## vps-60 – Related to yeast Vacuolar Protein Sorting factor in Caenorhabditis elegans

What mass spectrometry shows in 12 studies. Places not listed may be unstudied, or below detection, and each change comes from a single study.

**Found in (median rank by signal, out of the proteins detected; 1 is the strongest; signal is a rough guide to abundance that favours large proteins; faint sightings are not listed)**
- whole organism — rank 1800 of 4100 (4 studies, 1500 to 2400)
- young adult — rank 2100 of 5200 (2 studies, 1600 to 2600)
- whole animal — rank 2500 of 6000 (1 study)
- whole body — rank 2500 of 5100 (3 studies, 2000 to 3100)

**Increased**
- whole L1 larvae of Caenorhabditis elegans (wild type N2); UV-B (60 mJ/cm2, 6 h) vs mock treatment: 2.3x (n=5)
- whole L1 larvae of Caenorhabditis elegans lin-52(n771) mutants; UV-B (60 mJ/cm2, 6 h) vs mock treatment: 2.1x (n=5)
- whole adult C. elegans worms; day 5 vs day 1 of adulthood, wild type: 2x (n=4)
- whole adult C. elegans worms; day 15 vs day 1 of adulthood, wild type: 2x (n=4)

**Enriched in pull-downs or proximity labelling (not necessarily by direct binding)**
- streptavidin pull-downs of biotinylated proteins from whole Caenorhabditis elegans animals; DAF-16::TurboID pull-down vs control line pull-down, wild-type background: quantified only in DAF-16 wild type (n=3)
- streptavidin pull-downs of biotinylated proteins from whole Caenorhabditis elegans animals; DAF-16::TurboID pull-down in daf-2(e1370) vs control line pull-down: quantified only in DAF-16 daf-2 (n=3)